## Zinc finger protein 830 (Znf830), Mus musculus [Q8R1N0]

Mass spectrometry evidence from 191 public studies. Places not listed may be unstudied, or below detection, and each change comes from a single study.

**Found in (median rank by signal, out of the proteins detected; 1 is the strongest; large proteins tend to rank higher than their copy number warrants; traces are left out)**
- mast cells [rank 2000 of 6600 (1 study)]
- natural killer cells [rank 1800 of 4600 (1 study)]
- pancreatic cancer organoids [rank 1900 of 5100 (1 study)]
- ML-1 cells [rank 2300 of 7000 (1 study)]
- KPK cells [rank 1700 of 3700 (1 study)]
- induced regulatory T cells [rank 1800 of 3800 (1 study)]
- KP-1 cells [rank 1700 of 3600 (1 study)]
- naive CD8+ T cells [rank 2000 of 4700 (2 studies, 1900 to 2200)]
- blood progenitor cells [rank 2700 of 8300 (1 study)]
- spermatogonia [rank 2400 of 5900 (2 studies, 1900 to 2800)]
- pancreatic cancer cells [rank 2700 of 7100 (1 study)]
- B cells [rank 2700 of 6800 (2 studies, 2500 to 2900)]
- hepatoma cells [rank 3100 of 8600 (1 study)]
- spermatocytes [rank 2800 of 7000 (1 study)]
- CGR8 cells [rank 2600 of 6000 (1 study)]
- CD8+ T cells [rank 2800 of 6800 (10 studies, middle half 2300 to 3500)]
- T cells [rank 2700 of 6100 (3 studies, 1700 to 2900)]
- Ba/F3 cells [rank 2500 of 5300 (2 studies, 2400 to 2700)]
- preMegE bone marrow progenitors [rank 2200 of 4200 (1 study)]
- round spermatids [rank 2700 of 6100 (2 studies, 2400 to 3000)]
- microglia [rank 2900 of 6700 (4 studies, 2300 to 4400)]
- Th2 cells [rank 3000 of 7200 (2 studies, 3000 to 3100)]
- CD4+ T cells [rank 3000 of 7100 (5 studies, 2200 to 3400)]
- retinal progenitor cells [rank 2500 of 4700 (1 study)]
- activated CD4+ T cells [rank 2500 of 4600 (2 studies, 2400 to 2600)]
- liver sinusoidal endothelial cells [rank 3000 of 6500 (1 study)]
- E0771 cells [rank 2900 of 6000 (1 study)]
- glomerulus [rank 3000 of 6300 (3 studies, 2000 to 3200)]
- MEF cells [rank 2700 of 5100 (1 study)]
- MutuDC cells [rank 3000 of 6400 (1 study)]
- kidney glomerulus [rank 3600 of 8800 (1 study)]
- mIMCD-3 cells [rank 2600 of 4700 (1 study)]
- preCFU-E bone marrow progenitors [rank 2600 of 4400 (1 study)]
- spleen B cells [rank 3000 of 5900 (2 studies, 2600 to 3400)]
- visceral adipose tissue [rank 3600 of 8700 (1 study)]
- embryo head [rank 3400 of 7400 (1 study)]
- dorsal root ganglion [rank 3700 of 8800 (2 studies, 2400 to 5000)]
- naive CD4+ T cells [rank 2600 of 4500 (1 study)]
- peritoneal macrophages [rank 3300 of 6800 (1 study)]
- AML cells [rank 3000 of 5600 (1 study)]
- lung neutrophils [rank 2600 of 4200 (1 study)]
- leukemia stem cells [rank 3100 of 6100 (2 studies, 1800 to 4400)]
- B16-F10 cells [rank 3500 of 7400 (1 study)]
- NIH-3T3 cells [rank 3400 of 6800 (3 studies, 2300 to 4400)]
- embryonic fibroblasts [rank 3400 of 6800 (10 studies, middle half 2800 to 4100)]
- Pfa1 cells [rank 2600 of 4100 (1 study)]
- somites [rank 3600 of 7500 (1 study)]
- anterior presomitic mesoderm [rank 3700 of 7500 (1 study)]
- colon epithelial cells [rank 3500 of 6800 (3 studies, 2900 to 3500)]
- subcutaneous adipose tissue [rank 4000 of 8700 (1 study)]
- bone marrow neutrophils [rank 2800 of 4100 (2 studies, 2600 to 2900)]
- GT1-7 cells [rank 2800 of 4200 (1 study)]
- posterior presomitic mesoderm [rank 3700 of 7400 (1 study)]
- pancreatic epithelial cells [rank 3200 of 5400 (1 study)]
- MII oocytes [rank 3200 of 5200 (2 studies, 3000 to 3300)]
- late 2-cell embryo [rank 3200 of 5200 (2 studies, 3000 to 3400)]
- gastruloids [rank 3100 of 5000 (1 study)]
- pancreas [rank 3800 of 7400 (2 studies, 3000 to 4700)]
- peritoneal exudate cells [rank 3100 of 4700 (1 study)]
- lymph node T cells [rank 3700 of 7000 (1 study)]
- neural retina [rank 3500 of 6200 (2 studies, 3100 to 4000)]
- embryonic stem cells [rank 3300 of 5300 (20 studies, middle half 2800 to 3400)]
- cytotoxic T cells [rank 3700 of 6700 (4 studies, 3100 to 4300)]
- blood myeloid cells [rank 3500 of 6000 (1 study)]
- Hepa 1-6 cells [rank 4000 of 7800 (1 study)]
- late 1-cell embryo [rank 3300 of 5200 (2 studies, 3000 to 3500)]
- bone marrow [rank 3500 of 5800 (2 studies, 1400 to 5500)]
- BV-2 cells [rank 3600 of 6200 (3 studies, 2300 to 4400)]
- activated B cells [rank 4100 of 7800 (2 studies, 3600 to 4600)]
- neocortex [rank 3300 of 5100 (1 study)]
- fibroblasts [rank 3200 of 4800 (1 study)]
- colon epithelium (Mus musculus with Citrobacter rodentium) [rank 3700 of 6300 (1 study)]
- bone marrow-derived macrophages [rank 3900 of 7100 (4 studies, 3200 to 5300)]
- cortical neurons [rank 3900 of 6900 (3 studies, 3300 to 4500)]
- hematopoietic progenitor cells [rank 3800 of 6600 (1 study)]
- forebrain excitatory neurons [rank 3200 of 4700 (1 study)]
- neuroblastoma tumor [rank 4300 of 8200 (2 studies, 2800 to 5800)]
- heart [rank 3300 of 4900 (1 study)]
- BMA3.1A7 cells [rank 3500 of 5500 (1 study)]
- iKras PDAC cells [rank 3400 of 5100 (1 study)]
- activated splenocytes [rank 3400 of 5000 (1 study)]
- pancreatic islets [rank 4400 of 8400 (3 studies, 3800 to 5000)]
- B16 cells [rank 3600 of 5600 (1 study)]
- hepatocytes [rank 4000 of 6600 (3 studies, 2500 to 4500)]
- MH22a cells [rank 3900 of 6300 (1 study)]
- Neuro-2a cells [rank 4200 of 7200 (2 studies, 3900 to 4400)]
- kidney [rank 4600 of 8700 (2 studies, 4000 to 5200)]
- pluripotent stem cells [rank 4100 of 7000 (1 study)]
- γδT17 cells [rank 4000 of 6100 (1 study)]
- cerebellum [rank 4200 of 6900 (3 studies, 4100 to 4800)]
- embryo [rank 3900 of 5700 (1 study)]
- diaphragm [rank 4000 of 6100 (1 study)]
- MIN6 cells [rank 4700 of 8300 (1 study)]
- immortalized bone marrow-derived macrophages [rank 4100 of 6300 (1 study)]
- ovary [rank 4700 of 7900 (1 study)]
- LM3 cells [rank 4000 of 5800 (1 study)]
- embryonic cerebral cortex [rank 4100 of 6200 (2 studies, 3500 to 4800)]
- splenic red pulp macrophages [rank 4400 of 6400 (1 study)]
- stomach [rank 4800 of 7700 (1 study)]
- spleen [rank 5000 of 8200 (6 studies, 3000 to 5600)]
- liver [rank 4800 of 6900 (8 studies, middle half 4100 to 5200)]
- colon [rank 5300 of 8700 (2 studies, 4400 to 6300)]
- cultured microglia [rank 4800 of 7000 (1 study)]
- brain [rank 5700 of 9400 (3 studies, 4000 to 6700)]
- intestine [rank 5200 of 7800 (2 studies, 5100 to 5300)]
- IMG microglial cells [rank 5500 of 8100 (1 study)]
- striatum [rank 5800 of 8800 (1 study)]

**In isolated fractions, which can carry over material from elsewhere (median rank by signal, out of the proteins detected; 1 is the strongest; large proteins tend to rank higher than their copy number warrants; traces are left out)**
- embryonic stem cells, nucleus [rank 1100 of 6700 (1 study)]
- early differentiated embryonic stem cells, chromatin [rank 1100 of 4200 (1 study)]
- embryonic stem cells, chromatin [rank 1800 of 7900 (1 study)]

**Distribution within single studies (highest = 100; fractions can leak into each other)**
- microglia 100, BV-2 cells 25, cultured microglia 15
- paw skin 100, dorsal spinal cord 41, dorsal root ganglion 20, sciatic nerve 6
- fractions of neural stem cells: nucleus 100, cytosol 57, whole 42

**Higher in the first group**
- CRM12 C. rodentium-attached cells (6 dpi) vs uninfected [EpCAM+ colonic epithelial cells sorted from distal colon of C57BL/6 mice]: 1.3x (n=3)
- Clpp knockout vs control, both with non-targeting siRNA [immortalized mouse embryonic fibroblasts]: quantified only in CLPP KO (n=3)
- Lonp1 siRNA knockdown (48 h) vs non-targeting siRNA [immortalized mouse embryonic fibroblasts]: quantified only in LONP1 KD (n=3)
- Clpp knockout plus Lonp1 knockdown vs control [immortalized mouse embryonic fibroblasts]: quantified only in CLPP KO + LONP1 KD (n=3)
- wild-type Citrobacter rodentium infection vs uninfected [intestinal epithelial cells isolated from the colon of mice]: 1.3x (n=2)
- 4F mini-oocytes (day 21) vs in vivo fully grown oocytes [oocyte-like cells (mini-oocytes) induced in culture from mouse embryonic stem cells vs fully grown oocytes collected from ovaries of mice]: 1.7x (n=3)
- young plasma sEV injection vs PBS injection [spleen of 21-month-old male C57BL/6J mice]: 1.7x (n=4)

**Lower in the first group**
- NMDA-induced chemical LTD vs untreated [primary cortical neurons cultured from E16.5 C57BL/6 mouse embryos]: 1.3x (n=4)
- 120 h vs 0 h [mouse embryonic stem cell-derived gastruloids]: 1.5x (n=3)
- Pam3CSK4 priming then transfected Kdo2-lipid A vs untreated [immortalized bone-marrow-derived macrophages from mice]: 7.4x (n=3)
- 4 weeks vs 1 week of age [kidney of C57BL/6J mice]: 2.6x (n=10)
- 24 h 2D culture of primary hepatocytes vs whole liver [primary hepatocytes isolated from liver of adult male C57BL/6NTac mice and 2D-cultured vs liver of adult male C57BL/6NTac mice]: 3.3x (n=8)
- early diplotene vs late pachytene spermatocytes [sorted male germ cells from mouse testis]: 1.5x (n=3)

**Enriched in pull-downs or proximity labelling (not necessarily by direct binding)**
- HA-IKZF1 wild-type pull-down vs control cells pull-down [anti-HA pull-downs from mouse B3 pre-B cells]: quantified only in IKZF1 wild type (n=3)
- wild-type SFPQ pull-down vs empty vector [co-immunoprecipitations from mouse N2A cells expressing HA-tagged human SFPQ variants or empty vector]: 3.6x (n=4)
- altSFPQ pull-down vs empty vector [co-immunoprecipitations from mouse N2A cells expressing HA-tagged human SFPQ variants or empty vector]: 2.8x (n=4)
- NLS-truncated SFPQ pull-down vs empty vector [co-immunoprecipitations from mouse N2A cells expressing HA-tagged human SFPQ variants or empty vector]: 2.6x (n=4)
- Biotin-pd7SK pull-down vs scrambled Biotin-scr control [streptavidin pull-downs with biotinylated RNA oligonucleotides from lysate of mouse NSC-34 cells]: 17x (n=3)

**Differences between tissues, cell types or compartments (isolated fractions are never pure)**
- dorsal spinal cord vs dorsal root ganglia [Mus musculus]: 2x higher (n=6)
- kidney vs brain [Mus musculus]: 1.6x higher (n=2)
- lung vs liver, ZT7 [Mus musculus nuclear extract]: 1.6x lower (n=3)
- nucleus vs whole cell input [mouse neural stem cells]: 2.3x higher (n=4)
- nucleus vs cytosol [mouse neural stem cells]: 1.7x higher (n=4)

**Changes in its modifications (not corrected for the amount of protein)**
- S187 phosphorylation (Q8R1N0): insulin (100 nM, 10 min) vs no insulin, in MPQ-treated cells [mouse 3T3-L1 adipocytes differentiated in culture]: 1.6x higher (n=4)
- S216 phosphorylation (Q8R1N0): high KCl (56 mM, 5 min) vs low KCl (5.6 mM, 5 min) [cultured hippocampal neurons from mouse embryos (DIV21)]: 1.8x higher (n=4)
- S342 phosphorylation (Q8R1N0): EPO vs untreated, wild-type JAK2 [mouse Ba/F3 pro-B cells expressing JAK2]: quantified only in WT EPO (n=4)